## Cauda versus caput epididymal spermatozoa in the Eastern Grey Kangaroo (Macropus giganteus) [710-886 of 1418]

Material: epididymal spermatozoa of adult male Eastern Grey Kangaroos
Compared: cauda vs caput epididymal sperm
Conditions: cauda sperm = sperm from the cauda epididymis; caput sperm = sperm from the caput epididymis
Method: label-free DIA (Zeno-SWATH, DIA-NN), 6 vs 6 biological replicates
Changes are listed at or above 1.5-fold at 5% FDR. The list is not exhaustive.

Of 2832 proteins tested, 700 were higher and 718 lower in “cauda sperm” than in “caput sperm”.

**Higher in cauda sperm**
ROPN1 (Ropporin-1A) from Phascolarctos cinereus: 2.1×, 6/6 agree, q=0.002; HPCAL1 (Hippocalcin-like protein 1) from Vombatus ursinus: 2.1×, 5/5 agree, q=0.002; PPIL6 (Probable inactive peptidyl-prolyl cis-trans isomerase-like 6) from Vombatus ursinus: 2.1×, 6/6 agree, q=0.0008; SLC4A11 (Solute carrier family 4 member 11) from Vombatus ursinus: 2.1×, 5/5 agree, q=0.0004; TUBB2B (Tubulin beta chain) from Phascolarctos cinereus: 2.1×, 6/6 agree, q=0.0001; IVD (Isovaleryl-CoA dehydrogenase, mitochondrial) from Phascolarctos cinereus: 2.1×, 6/6 agree, q=0.0002; LRRC71 (Leucine rich repeat containing 71) from Vombatus ursinus: 2.1×, 6/6 agree, q=0.0006; UCHL1 (Ubiquitin carboxyl-terminal hydrolase) from Phascolarctos cinereus: 2.1×, 6/6 agree, q=0.001; COX4I1 (Cytochrome c oxidase subunit 4) from Vombatus ursinus: 2.1×, 6/6 agree, q=0.0001; WDR44 (WD repeat-containing protein 44) from Phascolarctos cinereus: 2.1×, 4/4 agree, q=0.003; CYB5D1 (Cytochrome b5 domain-containing protein 1) from Vombatus ursinus: 2.1×, 4/4 agree, q=0.002; BLMH (Bleomycin hydrolase) from Phascolarctos cinereus: 2.1×, 6/6 agree, q=0.0003; TCTE1 (LOW QUALITY PROTEIN: T-complex-associated testis-expressed protein 1) from Phascolarctos cinereus: 2.1×, 4/4 agree, q=0.006; PKM (Pyruvate kinase) from Phascolarctos cinereus: 2.1×, 6/6 agree, q=0.0001; A0A4X2L789 (MYC binding protein) from Vombatus ursinus: 2.1×, 6/6 agree, q=0.0007; HACD3 (Very-long-chain (3R)-3-hydroxyacyl-CoA dehydratase) from Vombatus ursinus: 2.1×, 6/6 agree, q=0.002; CCDC39 (Coiled-coil domain-containing protein 39) from Phascolarctos cinereus: 2.1×, 4/4 agree, q=0.01; SPA17 (Sperm surface protein Sp17) from Phascolarctos cinereus: 2.1×, 6/6 agree, q=0.0007; LOC110196025 (Probable C-mannosyltransferase DPY19L1 isoform X1) from Phascolarctos cinereus: 2.1×, 6/6 agree, q=0.0001; STYXL1 (Serine/threonine/tyrosine interacting like 1) from Vombatus ursinus: 2.1×, 3/3 agree, q=0.005; THG1L (tRNA(His) guanylyltransferase) from Vombatus ursinus: 2.1×, 6/6 agree, q=0.001; GNPDA2 (Glucosamine-6-phosphate isomerase) from Vombatus ursinus: 2.1×, 6/6 agree, q=0.0005; CFAP47 (LOW QUALITY PROTEIN: cilia- and flagella-associated protein 47) from Phascolarctos cinereus: 2.1×, 5/5 agree, q=0.002; LOC114034326 (Cytochrome c oxidase subunit 6C) from Vombatus ursinus: 2.1×, 6/6 agree, q=0.0001; SPATC1 (LOW QUALITY PROTEIN: speriolin) from Phascolarctos cinereus: 2.1×, 5/6 agree, q=0.02; CD47 (Leukocyte surface antigen CD47) from Vombatus ursinus: 2.1×, 6/6 agree, q=0.0005.
PM20D2 (Xaa-Arg dipeptidase) from Phascolarctos cinereus: 2.1×, 6/6 agree, q=0.0009; MYO6 (Unconventional myosin-VI) from Phascolarctos cinereus: 2.1×, 6/6 agree, q=0.0001; LOC114029390 (Syntaxin-7) from Vombatus ursinus: 2.1×, 5/6 agree, q=0.01; LRGUK (Leucine-rich repeat and guanylate kinase domain-containing protein) from Phascolarctos cinereus: 2.1×, 4/4 agree, q=0.002; FAM114A2 (Family with sequence similarity 114 member A2) from Vombatus ursinus: 2.1×, 3/3 agree, q=0.01; ACSM5 (medium-chain acyl-CoA ligase) from Phascolarctos cinereus: 2.1×, 6/6 agree, q=0.0002; MDH2 (Malate dehydrogenase) from Phascolarctos cinereus: 2.1×, 5/5 agree, q=0.002; CKB (Creatine kinase B-type) from Vombatus ursinus: 2.1×, 6/6 agree, q=0.002; LOC110202029 (Uncharacterized protein LOC110202029) from Phascolarctos cinereus: 2.1×, 2/2 agree, q=0.03; FAM129A (Protein Niban) from Phascolarctos cinereus: 2.1×, 4/4 agree, q=0.003; AGPAT5 (1-acylglycerol-3-phosphate O-acyltransferase 5) from Vombatus ursinus: 2.1×, 6/6 agree, q=0.0001; DNAH12 (Dynein axonemal heavy chain 12) from Vombatus ursinus: 2.1×, 6/6 agree, q=0.0001; CUNH6orf163 (Uncharacterized protein C6orf163 homolog isoform X1) from Phascolarctos cinereus: 2.1×, 5/5 agree, q=0.0008; ROMO1 (Reactive oxygen species modulator 1) from Vombatus ursinus: 2.1×, 6/6 agree, q=0.0001; GUK1 (Guanylate kinase) from Vombatus ursinus: 2.1×, 6/6 agree, q=0.0004; RAB2A (Ras-related protein Rab-2A) from Phascolarctos cinereus: 2.1×, 6/6 agree, q=0.001; DNAH1 (Dynein axonemal heavy chain 1) from Vombatus ursinus: 2.1×, 6/6 agree, q=0.0001; NAPEPLD (N-acyl-phosphatidylethanolamine-hydrolyzing phospholipase D) from Vombatus ursinus: 2.1×, 6/6 agree, q=0.002; PNPLA7 (lysophospholipase) from Vombatus ursinus: 2.1×, 3/3 agree, q=0.01; IMPA1 (Inositol-1-monophosphatase) from Phascolarctos cinereus: 2.1×, 6/6 agree, q=0.0003; RALA (small monomeric GTPase) from Vombatus ursinus: 2×, 6/6 agree, q=0.0002; CFAP100 (Cilia- and flagella-associated protein 100) from Phascolarctos cinereus: 2×, 4/4 agree, q=0.01; CAT (Catalase) from Phascolarctos cinereus: 2×, 6/6 agree, q=0.0005; SAXO1 (Stabilizer of axonemal microtubules 1) from Phascolarctos cinereus: 2×, 6/6 agree, q=0.0004; LOC110221072 (NADH-cytochrome b5 reductase) from Phascolarctos cinereus: 2×, 6/6 agree, q=0.0002; CFAP44 (Cilia- and flagella-associated protein 44) from Phascolarctos cinereus: 2×, 3/3 agree, q=0.01.
ATAD1 (Outer mitochondrial transmembrane helix translocase) from Vombatus ursinus: 2×, 6/6 agree, q=0.0008; STIM1 (Stromal interaction molecule 1 isoform X3) from Phascolarctos cinereus: 2×, 4/4 agree, q=0.002; A0A4X2KLB3 (EF-hand domain-containing protein) from Vombatus ursinus: 2×, 6/6 agree, q=0.0001; LOC114030078 (Acyl-CoA thioesterase 6) from Vombatus ursinus: 2×, 3/3 agree, q=0.006; S100A14 (Protein S100-A14) from Phascolarctos cinereus: 2×, 3/3 agree, q=0.02; CCDC39 (Coiled-coil domain-containing protein 39) from Vombatus ursinus: 2×, 6/6 agree, q=0.0003; CFAP161 (Cilia and flagella associated protein 161) from Vombatus ursinus: 2×, 5/5 agree, q=0.007; LYRM2 (LYR motif-containing protein 2) from Phascolarctos cinereus: 2×, 6/6 agree, q=0.006; ROPN1L (Ropporin-1-like protein) from Phascolarctos cinereus: 2×, 6/6 agree, q=0.0003; ARL15 (ADP-ribosylation factor-like protein 15) from Vombatus ursinus: 2×, 6/6 agree, q=0.0004; XPO7 (Exportin 7) from Vombatus ursinus: 2×, 6/6 agree, q=0.0003; NSUN3 (NOP2/Sun RNA methyltransferase 3) from Vombatus ursinus: 2×, 4/4 agree, q=0.003; CCDC81 (LOW QUALITY PROTEIN: coiled-coil domain-containing protein 81) from Phascolarctos cinereus: 2×, 6/6 agree, q=0.0006; CFAP210 (Cilia and flagella associated protein 210) from Vombatus ursinus: 2×, 6/6 agree, q=0.0004; GLUD1 (Glutamate dehydrogenase 1, mitochondrial) from Phascolarctos cinereus: 2×, 6/6 agree, q=0.0004; IVD (Isovaleryl-CoA dehydrogenase, mitochondrial) from Vombatus ursinus: 2×, 5/5 agree, q=0.001; IAH1 (Isoamyl acetate-hydrolyzing esterase 1 homolog) from Vombatus ursinus: 2×, 6/6 agree, q=0.004; PSME4 (Proteasome activator complex subunit 4) from Phascolarctos cinereus: 2×, 6/6 agree, q=0.0004; WDR78 (Dynein axonemal intermediate chain 4) from Phascolarctos cinereus: 2×, 5/5 agree, q=0.0007; DNAH3 (Dynein axonemal heavy chain 3) from Phascolarctos cinereus: 2×, 6/6 agree, q=0.0002; TMEM65 (Transmembrane protein 65 isoform X1) from Phascolarctos cinereus: 2×, 5/5 agree, q=0.001; ACADM (Medium-chain specific acyl-CoA dehydrogenase, mitochondrial) from Phascolarctos cinereus: 2×, 6/6 agree, q=0.0002; NAXE (NAD(P)H-hydrate epimerase) from Vombatus ursinus: 2×, 6/6 agree, q=0.0005; LOC110206557 (Cytochrome c oxidase subunit 5B, mitochondrial) from Phascolarctos cinereus: 2×, 6/6 agree, q=0.0002; LOC114029858 (DJ-1/PfpI domain-containing protein) from Vombatus ursinus: 2×, 6/6 agree, q=0.0002; HADH (Hydroxyacyl-coenzyme A dehydrogenase, mitochondrial) from Vombatus ursinus: 2×, 6/6 agree, q=0.002.
ACYP2 (Acylphosphatase) from Vombatus ursinus: 2×, 5/5 agree, q=0.0005; DCUN1D1 (DCN1-like protein) from Vombatus ursinus: 2×, 5/6 agree, q=0.01; CUNH1orf100 (Uncharacterized protein C1orf100 homolog) from Phascolarctos cinereus: 2×, 4/4 agree, q=0.006; LOC110193471 (Radial spoke head 10 homolog B2-like isoform X1) from Phascolarctos cinereus: 2×, 3/3 agree, q=0.005; EPB42 (Protein 4.2) from Vombatus ursinus: 2×, 2/2 agree, q=0.04; DYNLRB2 (Dynein light chain roadblock) from Vombatus ursinus: 2×, 6/6 agree, q=0.0007; LOC114044880 (Syntaxin-12) from Vombatus ursinus: 2×, 5/6 agree, q=0.01; LOC110207565 (Disintegrin and metalloproteinase domain-containing protein 18-like isoform X1) from Phascolarctos cinereus: 2×, 6/6 agree, q=0.0006; RIDA (2-iminobutanoate/2-iminopropanoate deaminase) from Phascolarctos cinereus: 2×, 5/5 agree, q=0.001; LOC110220942 (Alpha-1-antichymotrypsin-like isoform X1) from Phascolarctos cinereus: 2×, 5/6 agree, q=0.01.

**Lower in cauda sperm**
USP50 (Ubiquitin carboxyl-terminal hydrolase 50) from Phascolarctos cinereus: 2×, 6/6 agree, q=0.0003; EXOC8 (Exocyst complex component 8) from Phascolarctos cinereus: 2×, 3/3 agree, q=0.03; SART3 (Spliceosome associated factor 3, U4/U6 recycling protein) from Phascolarctos cinereus: 2×, 6/6 agree, q=0.002; CAVIN1 (Caveolae associated protein 1) from Vombatus ursinus: 2×, 3/3 agree, q=0.03; THY1 (Thy-1 membrane glycoprotein) from Vombatus ursinus: 2×, 6/6 agree, q=0.006; AGPAT3 (Phospholipid/glycerol acyltransferase domain-containing protein) from Vombatus ursinus: 2×, 6/6 agree, q=0.004; BCKDK (Protein-serine/threonine kinase) from Vombatus ursinus: 2×, 6/6 agree, q=0.0004; GLUL (Glutamine synthetase) from Vombatus ursinus: 2×, 6/6 agree, q=0.003; RAB13 (Ras-related protein Rab-13) from Phascolarctos cinereus: 2×, 3/3 agree, q=0.04; RPL34 (Large ribosomal subunit protein eL34) from Phascolarctos cinereus: 2×, 5/6 agree, q=0.02; NAGA (Alpha-galactosidase) from Vombatus ursinus: 2×, 6/6 agree, q=0.01; PLD3 (5'-3' exonuclease PLD3) from Phascolarctos cinereus: 2×, 4/4 agree, q=0.004.
LOC114031700 (Tetratricopeptide repeat domain 39C) from Vombatus ursinus: 2×, 3/3 agree, q=0.009; DNAJC28 (DnaJ heat shock protein family (Hsp40) member C28) from Vombatus ursinus: 2×, 4/4 agree, q=0.004; RRAGB (Ras-related GTP-binding protein) from Vombatus ursinus: 2×, 4/4 agree, q=0.002; ERAP1 (Aminopeptidase) from Vombatus ursinus: 2×, 6/6 agree, q=0.002; CHMP2A (Charged multivesicular body protein 2A) from Vombatus ursinus: 2×, 6/6 agree, q=0.0005; RTCB (RNA-splicing ligase RtcB homolog) from Vombatus ursinus: 2×, 6/6 agree, q=0.0002; ERGIC1 (Endoplasmic reticulum-Golgi intermediate compartment protein) from Vombatus ursinus: 2×, 6/6 agree, q=0.0008; D2HGDH (D-2-hydroxyglutarate dehydrogenase, mitochondrial) from Vombatus ursinus: 2×, 6/6 agree, q=0.0006; SRSF2 (Serine/arginine-rich splicing factor 2) from Phascolarctos cinereus: 2×, 5/5 agree, q=0.001; TGFBI (Transforming growth factor-beta-induced protein ig-h3) from Phascolarctos cinereus: 2×, 2/2 agree, q=0.04; SEPTIN9 (Septin 9) from Vombatus ursinus: 2×, 4/4 agree, q=0.01; AP2A1 (AP-2 complex subunit alpha) from Vombatus ursinus: 2×, 6/6 agree, q=0.0005.
A0A4X2KG59 (Annexin A2) from Vombatus ursinus: 2×, 6/6 agree, q=0.003; SFPQ (Splicing factor proline and glutamine rich) from Vombatus ursinus: 2×, 6/6 agree, q=0.0004; RPS3 (Small ribosomal subunit protein uS3) from Phascolarctos cinereus: 2×, 6/6 agree, q=0.002; SEC61A1 (SEC61 translocon subunit alpha 1) from Vombatus ursinus: 2×, 6/6 agree, q=0.0007; RPL14 (Large ribosomal subunit protein eL14) from Phascolarctos cinereus: 2×, 5/6 agree, q=0.01; GDI2 (Rab GDP dissociation inhibitor) from Phascolarctos cinereus: 2×, 6/6 agree, q=0.001; MRPL12 (Large ribosomal subunit protein bL12m) from Phascolarctos cinereus: 2×, 4/4 agree, q=0.003; TMEM214 (Transmembrane protein 214) from Vombatus ursinus: 2×, 4/4 agree, q=0.02; ARHGDIB (Rho GDP dissociation inhibitor beta) from Vombatus ursinus: 2×, 3/3 agree, q=0.01; RPL37A (Large ribosomal subunit protein eL43) from Vombatus ursinus: 2×, 6/6 agree, q=0.0005; RPL9 (Large ribosomal subunit protein uL6) from Phascolarctos cinereus: 2×, 5/6 agree, q=0.003; SRSF1 (Serine/arginine-rich splicing factor 1) from Vombatus ursinus: 2×, 6/6 agree, q=0.001.
SEC23B (Protein transport protein SEC23) from Vombatus ursinus: 2×, 6/6 agree, q=0.0002; GBF1 (Golgi-specific brefeldin A-resistance guanine nucleotide exchange factor 1) from Vombatus ursinus: 2×, 3/3 agree, q=0.01; MRPL22 (Large ribosomal subunit protein uL22m) from Vombatus ursinus: 2×, 3/3 agree, q=0.009; SEC24C (SEC24 homolog C, COPII coat complex component) from Vombatus ursinus: 2×, 6/6 agree, q=0.0004; SRSF7 (Serine/arginine-rich splicing factor 7) from Phascolarctos cinereus: 2×, 5/5 agree, q=0.004; TMED7 (Transmembrane emp24 domain-containing protein 7) from Vombatus ursinus: 2×, 6/6 agree, q=0.001; GANAB (Neutral alpha-glucosidase AB) from Phascolarctos cinereus: 2×, 6/6 agree, q=0.001; SNRPD2 (Small nuclear ribonucleoprotein Sm D2) from Phascolarctos cinereus: 2×, 6/6 agree, q=0.0006; DNAJB11 (DnaJ homolog subfamily B member 11) from Vombatus ursinus: 2×, 6/6 agree, q=0.0002; SEC61B (Protein transport protein Sec61 subunit beta) from Phascolarctos cinereus: 2×, 6/6 agree, q=0.002; HARS (Histidine--tRNA ligase, cytoplasmic) from Phascolarctos cinereus: 2×, 6/6 agree, q=0.0005; LSM3 (U6 snRNA-associated Sm-like protein LSm3) from Vombatus ursinus: 2×, 5/5 agree, q=0.007.
SF3B3 (Splicing factor 3B subunit 3) from Vombatus ursinus: 2×, 5/5 agree, q=0.0009; LRPPRC (Leucine-rich PPR motif-containing protein, mitochondrial) from Vombatus ursinus: 2×, 6/6 agree, q=0.0003; ARFGEF2 (ARF guanine nucleotide exchange factor 2) from Vombatus ursinus: 1.9×, 5/5 agree, q=0.003; RAP1A (small monomeric GTPase) from Vombatus ursinus: 1.9×, 6/6 agree, q=0.001; MYDGF (Myeloid derived growth factor) from Vombatus ursinus: 1.9×, 6/6 agree, q=0.002; RPS12 (40S ribosomal protein S12) from Phascolarctos cinereus: 1.9×, 6/6 agree, q=0.002; PIK3R4 (Phosphoinositide 3-kinase regulatory subunit 4) from Phascolarctos cinereus: 1.9×, 2/2 agree, q=0.05; GCN1 (GCN1 activator of EIF2AK4) from Vombatus ursinus: 1.9×, 5/5 agree, q=0.001; PHKG2 (phosphorylase kinase) from Vombatus ursinus: 1.9×, 4/5 agree, q=0.04; ILF2 (Interleukin enhancer-binding factor 2) from Phascolarctos cinereus: 1.9×, 6/6 agree, q=0.0006; POFUT2 (GDP-fucose protein O-fucosyltransferase 2) from Phascolarctos cinereus: 1.9×, 4/4 agree, q=0.01; LOC110220165 (Histone H2B) from Phascolarctos cinereus: 1.9×, 6/6 agree, q=0.0005.
MAN1B1 (alpha-1,2-Mannosidase) from Vombatus ursinus: 1.9×, 5/5 agree, q=0.005; EEF2 (Elongation factor 2) from Vombatus ursinus: 1.9×, 6/6 agree, q=0.0002; SPTAN1 (Spectrin alpha chain, non-erythrocytic 1) from Vombatus ursinus: 1.9×, 6/6 agree, q=0.001; ABCB8 (Mitochondrial potassium channel ATP-binding subunit) from Phascolarctos cinereus: 1.9×, 6/6 agree, q=0.005; EMC8 (ER membrane protein complex subunit 8) from Vombatus ursinus: 1.9×, 4/4 agree, q=0.008; CHMP4B (Charged multivesicular body protein 4B) from Vombatus ursinus: 1.9×, 6/6 agree, q=0.001; CPT2 (Carnitine O-palmitoyltransferase 2, mitochondrial) from Phascolarctos cinereus: 1.9×, 4/5 agree, q=0.01; VDAC3 (Non-selective voltage-gated ion channel VDAC3) from Phascolarctos cinereus: 1.9×, 6/6 agree, q=0.007; PIN1 (Peptidyl-prolyl cis-trans isomerase) from Vombatus ursinus: 1.9×, 6/6 agree, q=0.002; LRRC28 (Leucine-rich repeat-containing protein 28 isoform X1) from Phascolarctos cinereus: 1.9×, 6/6 agree, q=0.01; ACTBL2 (Beta-actin-like protein 2 isoform X1) from Phascolarctos cinereus: 1.9×, 6/6 agree, q=0.002; MMUT (Methylmalonyl-CoA mutase, mitochondrial) from Vombatus ursinus: 1.9×, 6/6 agree, q=0.0005.
DDX1 (ATP-dependent RNA helicase) from Phascolarctos cinereus: 1.9×, 6/6 agree, q=0.0004; RACK1 (Small ribosomal subunit protein RACK1) from Vombatus ursinus: 1.9×, 6/6 agree, q=0.0003; RPL4 (Large ribosomal subunit protein uL4) from Vombatus ursinus: 1.9×, 5/6 agree, q=0.01; RPL6 (Large ribosomal subunit protein eL6) from Vombatus ursinus: 1.9×, 5/6 agree, q=0.01; FAM120A (Family with sequence similarity 120 member A) from Vombatus ursinus: 1.9×, 6/6 agree, q=0.0006; EPB41L2 (Band 4.1-like protein 2 isoform X11) from Phascolarctos cinereus: 1.9×, 5/5 agree, q=0.006; TEX264 (Testis expressed 264, ER-phagy receptor) from Vombatus ursinus: 1.9×, 6/6 agree, q=0.004; PSPC1 (Paraspeckle component 1) from Vombatus ursinus: 1.9×, 5/5 agree, q=0.001; PRPF19 (Pre-mRNA-processing factor 19) from Vombatus ursinus: 1.9×, 4/4 agree, q=0.008; TKT (Transketolase) from Vombatus ursinus: 1.9×, 5/6 agree, q=0.006; PDXDC1 (Pyridoxal-dependent decarboxylase domain-containing protein 1) from Phascolarctos cinereus: 1.9×, 6/6 agree, q=0.0005; TPD52L1 (TPD52 like 1) from Vombatus ursinus: 1.9×, 5/5 agree, q=0.006.
LAS1L (Ribosomal biogenesis protein LAS1L isoform X1) from Phascolarctos cinereus: 1.9×, 4/4 agree, q=0.02; PDIA4 (Protein disulfide-isomerase A4) from Phascolarctos cinereus: 1.9×, 6/6 agree, q=0.001; LOC110204947 (Histone H1x) from Phascolarctos cinereus: 1.9×, 6/6 agree, q=0.008; APEX1 (DNA repair nuclease/redox regulator APEX1) from Phascolarctos cinereus: 1.9×, 6/6 agree, q=0.0008; RPL23A (Large ribosomal subunit protein uL23) from Phascolarctos cinereus: 1.9×, 5/6 agree, q=0.008.